Protein content of the human milk fat globule membrane (1 to 197 of 2765)

As mammary epithelial cells secrete fat globules into milk, they coat each one in a membrane derived from the apical plasma membrane. For this fraction, washed fat globules from fresh human breast milk were frozen, thawed and broken up by Dounce homogenization, with no detergent. The membranes were then pelleted by centrifugation. Such preparations are not pure membrane and can still carry cytoplasmic material enclosed in the globule.

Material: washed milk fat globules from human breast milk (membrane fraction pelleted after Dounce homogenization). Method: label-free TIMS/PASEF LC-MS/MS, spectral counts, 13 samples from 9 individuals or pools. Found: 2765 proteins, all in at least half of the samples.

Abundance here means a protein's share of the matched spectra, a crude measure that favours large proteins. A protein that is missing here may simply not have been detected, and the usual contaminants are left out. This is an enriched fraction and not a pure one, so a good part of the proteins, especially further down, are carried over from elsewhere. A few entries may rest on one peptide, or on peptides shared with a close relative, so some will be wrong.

{"gene": "XDH", "protein_id": "P47989", "description": "Xanthine dehydrogenase/oxidase", "amount (%)": 5.8, "found_in": "13/13"}
{"gene": "BTN1A1", "protein_id": "Q13410", "description": "Butyrophilin subfamily 1 member A1", "amount (%)": 2.6, "found_in": "13/13"}
{"gene": "FASN", "protein_id": "P49327", "description": "Fatty acid synthase", "amount (%)": 2.2, "found_in": "13/13"}
{"gene": "PLIN2", "protein_id": "Q99541", "description": "Perilipin-2", "amount (%)": 2.2, "found_in": "13/13"}
{"gene": "MFGE8", "protein_id": "Q08431", "description": "Lactadherin", "amount (%)": 1.6, "found_in": "13/13"}
{"gene": "LTF", "protein_id": "P02788", "description": "Lactotransferrin", "amount (%)": 1, "found_in": "13/13"}
{"gene": "PLIN3", "protein_id": "O60664", "description": "Perilipin-3", "amount (%)": 0.81, "found_in": "13/13"}
{"gene": "EEF1A1", "protein_id": "P68104", "description": "Elongation factor 1-alpha 1", "amount (%)": 0.79, "found_in": "13/13"}
{"gene": "HSP90B1", "protein_id": "P14625", "description": "Endoplasmin", "amount (%)": 0.72, "found_in": "13/13"}
{"gene": "FABP3", "protein_id": "P05413", "description": "Fatty acid-binding protein, heart", "amount (%)": 0.68, "found_in": "13/13"}
{"gene": "MUC4", "protein_id": "Q99102", "description": "Mucin-4", "amount (%)": 0.57, "found_in": "13/13"}
{"gene": "MYOF", "protein_id": "Q9NZM1", "description": "Myoferlin", "amount (%)": 0.57, "found_in": "13/13"}
{"gene": "HSPA5", "protein_id": "P11021", "description": "Endoplasmic reticulum chaperone BiP", "amount (%)": 0.5, "found_in": "13/13"}
{"gene": "P4HB", "protein_id": "P07237", "description": "Protein disulfide-isomerase", "amount (%)": 0.46, "found_in": "13/13"}
{"gene": "CD36", "protein_id": "P16671", "description": "Platelet glycoprotein 4", "amount (%)": 0.46, "found_in": "13/13"}
{"gene": "MYH9", "protein_id": "P35579", "description": "Myosin-9", "amount (%)": 0.45, "found_in": "13/13"}
{"gene": "DYNC1H1", "protein_id": "Q14204", "description": "Cytoplasmic dynein 1 heavy chain 1", "amount (%)": 0.45, "found_in": "13/13"}
{"gene": "LSS", "protein_id": "P48449", "description": "Lanosterol synthase", "amount (%)": 0.44, "found_in": "13/13"}
{"gene": "TLR2", "protein_id": "O60603", "description": "Toll-like receptor 2", "amount (%)": 0.44, "found_in": "13/13"}
{"gene": "CLTC", "protein_id": "Q00610", "description": "Clathrin heavy chain 1", "amount (%)": 0.44, "found_in": "13/13"}
{"gene": "ACACB", "protein_id": "O00763", "description": "Acetyl-CoA carboxylase 2", "amount (%)": 0.43, "found_in": "13/13"}
{"gene": "UGP2", "protein_id": "Q16851", "description": "UTP--glucose-1-phosphate uridylyltransferase", "amount (%)": 0.42, "found_in": "13/13"}
{"gene": "ABCG2", "protein_id": "Q9UNQ0", "description": "Broad substrate specificity ATP-binding cassette transporter ABCG2", "amount (%)": 0.4, "found_in": "13/13"}
{"gene": "CANX", "protein_id": "P27824", "description": "Calnexin", "amount (%)": 0.39, "found_in": "13/13"}
{"gene": "GANAB", "protein_id": "Q14697", "description": "Neutral alpha-glucosidase AB", "amount (%)": 0.38, "found_in": "13/13"}
{"gene": "ACTG1", "protein_id": "P63261", "description": "Actin, cytoplasmic 2", "amount (%)": 0.37, "found_in": "12/13"}
{"gene": "ACSL3", "protein_id": "O95573", "description": "Fatty acid CoA ligase Acsl3", "amount (%)": 0.36, "found_in": "13/13"}
{"gene": "PDIA3", "protein_id": "P30101", "description": "Protein disulfide-isomerase A3", "amount (%)": 0.35, "found_in": "13/13"}
{"gene": "ACTB", "protein_id": "P60709", "description": "Actin, cytoplasmic 1", "amount (%)": 0.34, "found_in": "12/13"}
{"gene": "ACSL4", "protein_id": "O60488", "description": "Long-chain-fatty-acid--CoA ligase 4", "amount (%)": 0.34, "found_in": "13/13"}
{"gene": "ALB", "protein_id": "P02768", "description": "Albumin", "amount (%)": 0.33, "found_in": "13/13"}
{"gene": "ACSL1", "protein_id": "P33121", "description": "Long-chain-fatty-acid--CoA ligase 1", "amount (%)": 0.33, "found_in": "13/13"}
{"gene": "RPN1", "protein_id": "P04843", "description": "Dolichyl-diphosphooligosaccharide--protein glycosyltransferase subunit 1", "amount (%)": 0.33, "found_in": "13/13"}
{"gene": "ANXA6", "protein_id": "P08133", "description": "Annexin A6", "amount (%)": 0.32, "found_in": "13/13"}
{"gene": "LALBA", "protein_id": "P00709", "description": "Alpha-lactalbumin", "amount (%)": 0.32, "found_in": "13/13"}
{"gene": "STXBP2", "protein_id": "Q15833", "description": "Syntaxin-binding protein 2", "amount (%)": 0.32, "found_in": "13/13"}
{"gene": "CNP", "protein_id": "P09543", "description": "2',3'-cyclic-nucleotide 3'-phosphodiesterase", "amount (%)": 0.31, "found_in": "13/13"}
{"gene": "ATP13A4", "protein_id": "Q4VNC1", "description": "Probable cation-transporting ATPase 13A4", "amount (%)": 0.31, "found_in": "13/13"}
{"gene": "RPN2", "protein_id": "P04844", "description": "Dolichyl-diphosphooligosaccharide--protein glycosyltransferase subunit 2", "amount (%)": 0.31, "found_in": "13/13"}
{"gene": "ATP2B2", "protein_id": "Q01814", "description": "Plasma membrane calcium-transporting ATPase 2", "amount (%)": 0.3, "found_in": "13/13"}
{"gene": "RRBP1", "protein_id": "Q9P2E9", "description": "Ribosome-binding protein 1", "amount (%)": 0.3, "found_in": "13/13"}
{"gene": "MUC1", "protein_id": "P15941", "description": "Mucin-1", "amount (%)": 0.28, "found_in": "13/13"}
{"gene": "ADCY3", "protein_id": "O60266", "description": "Adenylate cyclase type 3", "amount (%)": 0.28, "found_in": "13/13"}
{"gene": "STOM", "protein_id": "P27105", "description": "Stomatin", "amount (%)": 0.28, "found_in": "13/13"}
{"gene": "RAB18", "protein_id": "Q9NP72", "description": "Ras-related protein Rab-18", "amount (%)": 0.27, "found_in": "13/13"}
{"gene": "CA6", "protein_id": "P23280", "description": "Carbonic anhydrase 6", "amount (%)": 0.24, "found_in": "13/13"}
{"gene": "HYOU1", "protein_id": "Q9Y4L1", "description": "Hypoxia up-regulated protein 1", "amount (%)": 0.24, "found_in": "13/13"}
{"gene": "UGGT1", "protein_id": "Q9NYU2", "description": "UDP-glucose:glycoprotein glucosyltransferase 1", "amount (%)": 0.24, "found_in": "13/13"}
{"gene": "SAR1A", "protein_id": "Q9NR31", "description": "Small COPII coat GTPase SAR1A", "amount (%)": 0.24, "found_in": "13/13"}
{"gene": "CNDP2", "protein_id": "Q96KP4", "description": "Cytosolic non-specific dipeptidase", "amount (%)": 0.24, "found_in": "13/13"}
{"gene": "FOLR1", "protein_id": "P15328", "description": "Folate receptor alpha", "amount (%)": 0.23, "found_in": "13/13"}
{"gene": "HSP90AA1", "protein_id": "P07900", "description": "Heat shock protein HSP 90-alpha", "amount (%)": 0.23, "found_in": "13/13"}
{"gene": "PIGR", "protein_id": "P01833", "description": "Polymeric immunoglobulin receptor", "amount (%)": 0.23, "found_in": "13/13"}
{"gene": "CALR", "protein_id": "P27797", "description": "Calreticulin", "amount (%)": 0.23, "found_in": "13/13"}
{"gene": "HSPA8", "protein_id": "P11142", "description": "Heat shock cognate 71 kDa protein", "amount (%)": 0.22, "found_in": "13/13"}
{"gene": "CLU", "protein_id": "P10909", "description": "Clusterin", "amount (%)": 0.22, "found_in": "13/13"}
{"gene": "EEF2", "protein_id": "P13639", "description": "Elongation factor 2", "amount (%)": 0.22, "found_in": "13/13"}
{"gene": "MRC1", "protein_id": "P22897", "description": "Macrophage mannose receptor 1", "amount (%)": 0.22, "found_in": "13/13"}
{"gene": "IQGAP1", "protein_id": "P46940", "description": "Ras GTPase-activating-like protein IQGAP1", "amount (%)": 0.22, "found_in": "13/13"}
{"gene": "NSDHL", "protein_id": "Q15738", "description": "Sterol-4-alpha-carboxylate 3-dehydrogenase, decarboxylating", "amount (%)": 0.21, "found_in": "13/13"}
{"gene": "ACLY", "protein_id": "P53396", "description": "ATP-citrate synthase", "amount (%)": 0.21, "found_in": "13/13"}
{"gene": "SELENBP1", "protein_id": "Q13228", "description": "Methanethiol oxidase", "amount (%)": 0.21, "found_in": "13/13"}
{"gene": "ENO1", "protein_id": "P06733", "description": "Alpha-enolase", "amount (%)": 0.21, "found_in": "13/13"}
{"gene": "GAPDH", "protein_id": "P04406", "description": "Glyceraldehyde-3-phosphate dehydrogenase", "amount (%)": 0.2, "found_in": "13/13"}
{"gene": "CSN1S1", "protein_id": "P47710", "description": "Alpha-S1-casein", "amount (%)": 0.2, "found_in": "13/13"}
{"gene": "CEL", "protein_id": "P19835", "description": "Bile salt-activated lipase", "amount (%)": 0.2, "found_in": "13/13"}
{"gene": "LMAN1", "protein_id": "P49257", "description": "Protein ERGIC-53", "amount (%)": 0.19, "found_in": "13/13"}
{"gene": "CAT", "protein_id": "P04040", "description": "Catalase", "amount (%)": 0.19, "found_in": "13/13"}
{"gene": "CIDEA", "protein_id": "O60543", "description": "Lipid transferase CIDEA", "amount (%)": 0.19, "found_in": "13/13"}
{"gene": "CD14", "protein_id": "P08571", "description": "Monocyte differentiation antigen CD14", "amount (%)": 0.19, "found_in": "13/13"}
{"gene": "ACE", "protein_id": "P12821", "description": "Angiotensin-converting enzyme", "amount (%)": 0.18, "found_in": "13/13"}
{"gene": "SNAP23", "protein_id": "O00161", "description": "Synaptosomal-associated protein 23", "amount (%)": 0.18, "found_in": "13/13"}
{"gene": "DDOST", "protein_id": "P39656", "description": "Dolichyl-diphosphooligosaccharide--protein glycosyltransferase 48 kDa subunit", "amount (%)": 0.18, "found_in": "13/13"}
{"gene": "MYO1D", "protein_id": "O94832", "description": "Unconventional myosin-Id", "amount (%)": 0.18, "found_in": "13/13"}
{"gene": "HLA-DRA", "protein_id": "P01903", "description": "HLA class II histocompatibility antigen, DR alpha chain", "amount (%)": 0.18, "found_in": "13/13"}
{"gene": "PLG", "protein_id": "P00747", "description": "Plasminogen", "amount (%)": 0.18, "found_in": "13/13"}
{"gene": "STEAP4", "protein_id": "Q687X5", "description": "Metalloreductase STEAP4", "amount (%)": 0.18, "found_in": "13/13"}
{"gene": "GNAS", "protein_id": "Q5JWF2", "description": "Guanine nucleotide-binding protein G(s) subunit alpha isoforms XLas", "amount (%)": 0.18, "found_in": "13/13"}
{"gene": "FLNB", "protein_id": "O75369", "description": "Filamin-B", "amount (%)": 0.17, "found_in": "13/13"}
{"gene": "GSN", "protein_id": "P06396", "description": "Gelsolin", "amount (%)": 0.17, "found_in": "13/13"}
{"gene": "RAB1A", "protein_id": "P62820", "description": "Ras-related protein Rab-1A", "amount (%)": 0.17, "found_in": "13/13"}
{"gene": "APOA1", "protein_id": "P02647", "description": "Apolipoprotein A-I", "amount (%)": 0.17, "found_in": "13/13"}
{"gene": "PDIA4", "protein_id": "P13667", "description": "Protein disulfide-isomerase A4", "amount (%)": 0.17, "found_in": "13/13"}
{"gene": "C4B", "protein_id": "P0C0L5", "description": "Complement C4-B", "amount (%)": 0.17, "found_in": "12/13"}
{"gene": "GNB2", "protein_id": "P62879", "description": "Guanine nucleotide-binding protein G(I)/G(S)/G(T) subunit beta-2", "amount (%)": 0.17, "found_in": "13/13"}
{"gene": "ACOX3", "protein_id": "O15254", "description": "Peroxisomal acyl-coenzyme A oxidase 3", "amount (%)": 0.17, "found_in": "13/13"}
{"gene": "GNA11", "protein_id": "P29992", "description": "Guanine nucleotide-binding protein subunit alpha-11", "amount (%)": 0.17, "found_in": "13/13"}
{"gene": "AGPS", "protein_id": "O00116", "description": "Alkyldihydroxyacetonephosphate synthase, peroxisomal", "amount (%)": 0.17, "found_in": "13/13"}
{"gene": "VAT1", "protein_id": "Q99536", "description": "Synaptic vesicle membrane protein VAT-1 homolog", "amount (%)": 0.16, "found_in": "13/13"}
{"gene": "PDIA6", "protein_id": "Q15084", "description": "Protein disulfide-isomerase A6", "amount (%)": 0.16, "found_in": "13/13"}
{"gene": "GLIPR2", "protein_id": "Q9H4G4", "description": "Golgi-associated plant pathogenesis-related protein 1", "amount (%)": 0.15, "found_in": "13/13"}
{"gene": "VCP", "protein_id": "P55072", "description": "Transitional endoplasmic reticulum ATPase", "amount (%)": 0.15, "found_in": "13/13"}
{"gene": "HSD17B4", "protein_id": "P51659", "description": "Peroxisomal multifunctional enzyme type 2", "amount (%)": 0.15, "found_in": "13/13"}
{"gene": "COPA", "protein_id": "P53621", "description": "Coatomer subunit alpha", "amount (%)": 0.15, "found_in": "13/13"}
{"gene": "ABCD3", "protein_id": "P28288", "description": "ATP-binding cassette sub-family D member 3", "amount (%)": 0.15, "found_in": "13/13"}
{"gene": "GFPT1", "protein_id": "Q06210", "description": "Glutamine--fructose-6-phosphate aminotransferase [isomerizing] 1", "amount (%)": 0.15, "found_in": "13/13"}
{"gene": "NOMO2", "protein_id": "Q5JPE7", "description": "BOS complex subunit NOMO2", "amount (%)": 0.15, "found_in": "13/13"}
{"gene": "IGHA1", "protein_id": "P01876", "description": "Immunoglobulin heavy constant alpha 1", "amount (%)": 0.15, "found_in": "13/13"}
{"gene": "ANXA2", "protein_id": "P07355", "description": "Annexin A2", "amount (%)": 0.15, "found_in": "13/13"}
{"gene": "ACO1", "protein_id": "P21399", "description": "Cytoplasmic aconitate hydratase", "amount (%)": 0.14, "found_in": "13/13"}
{"gene": "RHOA", "protein_id": "P61586", "description": "Transforming protein RhoA", "amount (%)": 0.14, "found_in": "13/13"}
{"gene": "ARF4", "protein_id": "P18085", "description": "ADP-ribosylation factor 4", "amount (%)": 0.14, "found_in": "13/13"}
{"gene": "GNAI2", "protein_id": "P04899", "description": "Guanine nucleotide-binding protein G(i) subunit alpha-2", "amount (%)": 0.14, "found_in": "13/13"}
{"gene": "ERLIN2", "protein_id": "O94905", "description": "Erlin-2", "amount (%)": 0.14, "found_in": "13/13"}
{"gene": "ENTPD3", "protein_id": "O75355", "description": "Ectonucleoside triphosphate diphosphohydrolase 3", "amount (%)": 0.14, "found_in": "13/13"}
{"gene": "ACTN4", "protein_id": "O43707", "description": "Alpha-actinin-4", "amount (%)": 0.14, "found_in": "13/13"}
{"gene": "PLXNB2", "protein_id": "O15031", "description": "Plexin-B2", "amount (%)": 0.14, "found_in": "13/13"}
{"gene": "GPX4", "protein_id": "P36969", "description": "Phospholipid hydroperoxide glutathione peroxidase GPX4", "amount (%)": 0.14, "found_in": "13/13"}
{"gene": "MOGS", "protein_id": "Q13724", "description": "Mannosyl-oligosaccharide glucosidase", "amount (%)": 0.14, "found_in": "13/13"}
{"gene": "ALDOA", "protein_id": "P04075", "description": "Fructose-bisphosphate aldolase A", "amount (%)": 0.14, "found_in": "13/13"}
{"gene": "ACACA", "protein_id": "Q13085", "description": "Acetyl-CoA carboxylase 1", "amount (%)": 0.14, "found_in": "13/13"}
{"gene": "GDI2", "protein_id": "P50395", "description": "Rab GDP dissociation inhibitor beta", "amount (%)": 0.14, "found_in": "13/13"}
{"gene": "CRABP2", "protein_id": "P29373", "description": "Cellular retinoic acid-binding protein 2", "amount (%)": 0.14, "found_in": "13/13"}
{"gene": "ATP5F1B", "protein_id": "P06576", "description": "ATP synthase F(1) complex subunit beta, mitochondrial", "amount (%)": 0.13, "found_in": "13/13"}
{"gene": "EZR", "protein_id": "P15311", "description": "Ezrin", "amount (%)": 0.13, "found_in": "13/13"}
{"gene": "RAP1A", "protein_id": "P62834", "description": "Ras-related protein Rap-1A", "amount (%)": 0.13, "found_in": "13/13"}
{"gene": "SEC61A1", "protein_id": "P61619", "description": "Protein transport protein Sec61 subunit alpha isoform 1", "amount (%)": 0.13, "found_in": "13/13"}
{"gene": "CACNA2D1", "protein_id": "P54289", "description": "Voltage-dependent calcium channel subunit alpha-2/delta-1", "amount (%)": 0.13, "found_in": "13/13"}
{"gene": "ABHD5", "protein_id": "Q8WTS1", "description": "1-acylglycerol-3-phosphate O-acyltransferase ABHD5", "amount (%)": 0.13, "found_in": "13/13"}
{"gene": "SCP2", "protein_id": "P22307", "description": "Sterol carrier protein 2", "amount (%)": 0.13, "found_in": "13/13"}
{"gene": "SLC3A2", "protein_id": "P08195", "description": "Amino acid transporter heavy chain SLC3A2", "amount (%)": 0.13, "found_in": "13/13"}
{"gene": "SLC5A1", "protein_id": "P13866", "description": "Sodium/glucose cotransporter 1", "amount (%)": 0.13, "found_in": "13/13"}
{"gene": "LYN", "protein_id": "P07948", "description": "Tyrosine-protein kinase Lyn", "amount (%)": 0.13, "found_in": "13/13"}
{"gene": "CHRDL2", "protein_id": "Q6WN34", "description": "Chordin-like protein 2", "amount (%)": 0.13, "found_in": "13/13"}
{"gene": "CKAP4", "protein_id": "Q07065", "description": "Cytoskeleton-associated protein 4", "amount (%)": 0.13, "found_in": "13/13"}
{"gene": "APMAP", "protein_id": "Q9HDC9", "description": "Adipocyte plasma membrane-associated protein", "amount (%)": 0.13, "found_in": "13/13"}
{"gene": "CDC42", "protein_id": "P60953", "description": "Cell division control protein 42 homolog", "amount (%)": 0.13, "found_in": "13/13"}
{"gene": "TMT1A", "protein_id": "Q9H8H3", "description": "Thiol S-methyltransferase TMT1A", "amount (%)": 0.13, "found_in": "13/13"}
{"gene": "CSN3", "protein_id": "P07498", "description": "Kappa-casein", "amount (%)": 0.12, "found_in": "13/13"}
{"gene": "PI4KA", "protein_id": "P42356", "description": "Phosphatidylinositol 4-kinase alpha", "amount (%)": 0.12, "found_in": "13/13"}
{"gene": "SAR1B", "protein_id": "Q9Y6B6", "description": "Small COPII coat GTPase SAR1B", "amount (%)": 0.12, "found_in": "13/13"}
{"gene": "NAPA", "protein_id": "P54920", "description": "Alpha-soluble NSF attachment protein", "amount (%)": 0.12, "found_in": "13/13"}
{"gene": "HSD17B12", "protein_id": "Q53GQ0", "description": "Very-long-chain 3-oxoacyl-CoA reductase", "amount (%)": 0.12, "found_in": "13/13"}
{"gene": "EHD4", "protein_id": "Q9H223", "description": "EH domain-containing protein 4", "amount (%)": 0.12, "found_in": "13/13"}
{"gene": "MYO6", "protein_id": "Q9UM54", "description": "Unconventional myosin-VI", "amount (%)": 0.12, "found_in": "13/13"}
{"gene": "TC2N", "protein_id": "Q8N9U0", "description": "Tandem C2 domains nuclear protein", "amount (%)": 0.12, "found_in": "13/13"}
{"gene": "RALA", "protein_id": "P11233", "description": "Ras-related protein Ral-A", "amount (%)": 0.12, "found_in": "12/13"}
{"gene": "GNB4", "protein_id": "Q9HAV0", "description": "Guanine nucleotide-binding protein subunit beta-4", "amount (%)": 0.12, "found_in": "13/13"}
{"gene": "EPRS1", "protein_id": "P07814", "description": "Bifunctional glutamate/proline--tRNA ligase", "amount (%)": 0.12, "found_in": "13/13"}
{"gene": "FOLH1", "protein_id": "Q04609", "description": "Glutamate carboxypeptidase 2", "amount (%)": 0.12, "found_in": "13/13"}
{"gene": "YES1", "protein_id": "P07947", "description": "Tyrosine-protein kinase Yes", "amount (%)": 0.12, "found_in": "13/13"}
{"gene": "PCYOX1", "protein_id": "Q9UHG3", "description": "Prenylcysteine oxidase 1", "amount (%)": 0.12, "found_in": "13/13"}
{"gene": "GNA13", "protein_id": "Q14344", "description": "Guanine nucleotide-binding protein subunit alpha-13", "amount (%)": 0.12, "found_in": "13/13"}
{"gene": "HSP90AB1", "protein_id": "P08238", "description": "Heat shock protein HSP 90-beta", "amount (%)": 0.12, "found_in": "13/13"}
{"gene": "EIF5A", "protein_id": "P63241", "description": "Eukaryotic translation initiation factor 5A-1", "amount (%)": 0.12, "found_in": "13/13"}
{"gene": "COPB2", "protein_id": "P35606", "description": "Coatomer subunit beta'", "amount (%)": 0.12, "found_in": "13/13"}
{"gene": "PLD1", "protein_id": "Q13393", "description": "Phospholipase D1", "amount (%)": 0.11, "found_in": "13/13"}
{"gene": "ANXA5", "protein_id": "P08758", "description": "Annexin A5", "amount (%)": 0.11, "found_in": "13/13"}
{"gene": "ACSS2", "protein_id": "Q9NR19", "description": "Acetyl-coenzyme A synthetase, cytoplasmic", "amount (%)": 0.11, "found_in": "13/13"}
{"gene": "B4GALT1", "protein_id": "P15291", "description": "Beta-1,4-galactosyltransferase 1", "amount (%)": 0.11, "found_in": "13/13"}
{"gene": "PGM1", "protein_id": "P36871", "description": "Phosphoglucomutase-1", "amount (%)": 0.11, "found_in": "13/13"}
{"gene": "STX3", "protein_id": "Q13277", "description": "Syntaxin-3", "amount (%)": 0.11, "found_in": "13/13"}
{"gene": "OSBP", "protein_id": "P22059", "description": "Oxysterol-binding protein 1", "amount (%)": 0.11, "found_in": "13/13"}
{"gene": "EPPK1", "protein_id": "P58107", "description": "Epiplakin", "amount (%)": 0.11, "found_in": "13/13"}
{"gene": "GCN1", "protein_id": "Q92616", "description": "Stalled ribosome sensor GCN1", "amount (%)": 0.11, "found_in": "13/13"}
{"gene": "PPIA", "protein_id": "P62937", "description": "Peptidyl-prolyl cis-trans isomerase A", "amount (%)": 0.11, "found_in": "13/13"}
{"gene": "FGB", "protein_id": "P02675", "description": "Fibrinogen beta chain", "amount (%)": 0.11, "found_in": "13/13"}
{"gene": "BSCL2", "protein_id": "Q96G97", "description": "Seipin", "amount (%)": 0.11, "found_in": "13/13"}
{"gene": "TUBA1B", "protein_id": "P68363", "description": "Tubulin alpha-1B chain", "amount (%)": 0.11, "found_in": "13/13"}
{"gene": "DHRS1", "protein_id": "Q96LJ7", "description": "Dehydrogenase/reductase SDR family member 1", "amount (%)": 0.11, "found_in": "13/13"}
{"gene": "TXNDC5", "protein_id": "Q8NBS9", "description": "Thioredoxin domain-containing protein 5", "amount (%)": 0.11, "found_in": "13/13"}
{"gene": "CMPK1", "protein_id": "P30085", "description": "UMP-CMP kinase", "amount (%)": 0.11, "found_in": "13/13"}
{"gene": "YKT6", "protein_id": "O15498", "description": "Synaptobrevin homolog YKT6", "amount (%)": 0.11, "found_in": "13/13"}
{"gene": "STXBP1", "protein_id": "P61764", "description": "Syntaxin-binding protein 1", "amount (%)": 0.11, "found_in": "13/13"}
{"gene": "COPB1", "protein_id": "P53618", "description": "Coatomer subunit beta", "amount (%)": 0.11, "found_in": "13/13"}
{"gene": "MYO1C", "protein_id": "O00159", "description": "Unconventional myosin-Ic", "amount (%)": 0.11, "found_in": "13/13"}
{"gene": "ATP2A2", "protein_id": "P16615", "description": "Sarcoplasmic/endoplasmic reticulum calcium ATPase 2", "amount (%)": 0.1, "found_in": "13/13"}
{"gene": "FLOT1", "protein_id": "O75955", "description": "Flotillin-1", "amount (%)": 0.1, "found_in": "13/13"}
{"gene": "EHD1", "protein_id": "Q9H4M9", "description": "EH domain-containing protein 1", "amount (%)": 0.1, "found_in": "13/13"}
{"gene": "RPL3", "protein_id": "P39023", "description": "Large ribosomal subunit protein uL3", "amount (%)": 0.1, "found_in": "13/13"}
{"gene": "OLAH", "protein_id": "Q9NV23", "description": "S-acyl fatty acid synthase thioesterase, medium chain", "amount (%)": 0.1, "found_in": "13/13"}
{"gene": "PGK1", "protein_id": "P00558", "description": "Phosphoglycerate kinase 1", "amount (%)": 0.1, "found_in": "13/13"}
{"gene": "MVP", "protein_id": "Q14764", "description": "Major vault protein", "amount (%)": 0.1, "found_in": "13/13"}
{"gene": "YWHAE", "protein_id": "P62258", "description": "14-3-3 protein epsilon", "amount (%)": 0.1, "found_in": "13/13"}
{"gene": "GPAT4", "protein_id": "Q86UL3", "description": "Glycerol-3-phosphate acyltransferase 4", "amount (%)": 0.1, "found_in": "13/13"}
{"gene": "GGT1", "protein_id": "P19440", "description": "Glutathione hydrolase 1 proenzyme", "amount (%)": 0.1, "found_in": "13/13"}
{"gene": "LPL", "protein_id": "P06858", "description": "Lipoprotein lipase", "amount (%)": 0.098, "found_in": "13/13"}
{"gene": "RAB2A", "protein_id": "P61019", "description": "Ras-related protein Rab-2A", "amount (%)": 0.098, "found_in": "13/13"}
{"gene": "ERP44", "protein_id": "Q9BS26", "description": "Endoplasmic reticulum resident protein 44", "amount (%)": 0.098, "found_in": "13/13"}
{"gene": "ARL6IP5", "protein_id": "O75915", "description": "PRA1 family protein 3", "amount (%)": 0.098, "found_in": "13/13"}
{"gene": "GNB1", "protein_id": "P62873", "description": "Guanine nucleotide-binding protein G(I)/G(S)/G(T) subunit beta-1", "amount (%)": 0.098, "found_in": "13/13"}
{"gene": "SEC63", "protein_id": "Q9UGP8", "description": "Translocation protein SEC63 homolog", "amount (%)": 0.097, "found_in": "13/13"}
{"gene": "ANXA4", "protein_id": "P09525", "description": "Annexin A4", "amount (%)": 0.097, "found_in": "13/13"}
{"gene": "ALG5", "protein_id": "Q9Y673", "description": "Dolichyl-phosphate beta-glucosyltransferase", "amount (%)": 0.097, "found_in": "13/13"}
{"gene": "AKR1A1", "protein_id": "P14550", "description": "Aldo-keto reductase family 1 member A1", "amount (%)": 0.096, "found_in": "13/13"}
{"gene": "ERO1A", "protein_id": "Q96HE7", "description": "ERO1-like protein alpha", "amount (%)": 0.096, "found_in": "13/13"}
{"gene": "SND1", "protein_id": "Q7KZF4", "description": "Staphylococcal nuclease domain-containing protein 1", "amount (%)": 0.096, "found_in": "13/13"}
{"gene": "DHRS7", "protein_id": "Q9Y394", "description": "Dehydrogenase/reductase SDR family member 7", "amount (%)": 0.096, "found_in": "13/13"}
{"gene": "PRDX6", "protein_id": "P30041", "description": "Peroxiredoxin-6", "amount (%)": 0.095, "found_in": "13/13"}
{"gene": "PRDX4", "protein_id": "Q13162", "description": "Peroxiredoxin-4", "amount (%)": 0.095, "found_in": "13/13"}
{"gene": "ARF1", "protein_id": "P84077", "description": "ADP-ribosylation factor 1", "amount (%)": 0.095, "found_in": "13/13"}
{"gene": "PSMD2", "protein_id": "Q13200", "description": "26S proteasome non-ATPase regulatory subunit 2", "amount (%)": 0.094, "found_in": "13/13"}
{"gene": "SLC34A2", "protein_id": "O95436", "description": "Sodium-dependent phosphate transport protein 2B", "amount (%)": 0.094, "found_in": "13/13"}
{"gene": "GIPC1", "protein_id": "O14908", "description": "PDZ domain-containing protein GIPC1", "amount (%)": 0.094, "found_in": "13/13"}
{"gene": "CYB5A", "protein_id": "P00167", "description": "Cytochrome b5", "amount (%)": 0.094, "found_in": "13/13"}
{"gene": "FAM83F", "protein_id": "Q8NEG4", "description": "Protein FAM83F", "amount (%)": 0.093, "found_in": "13/13"}
{"gene": "EIF4A1", "protein_id": "P60842", "description": "Eukaryotic initiation factor 4A-I", "amount (%)": 0.092, "found_in": "13/13"}

Xanthine dehydrogenase and butyrophilin BTN1A1 lead the list, with perilipin-2 close behind, as expected for the docking complex at the globule surface. Apical membrane proteins also rank high, including mucin-1, the calcium pump ATP2B2, the transporter ABCG2 and the fatty acid translocase CD36. Several long-chain acyl-CoA ligases are prominent as well (ACSL1, ACSL3, ACSL4). The 13 samples come from 9 women, some of whom gave milk at more than one time point, so they are not fully independent.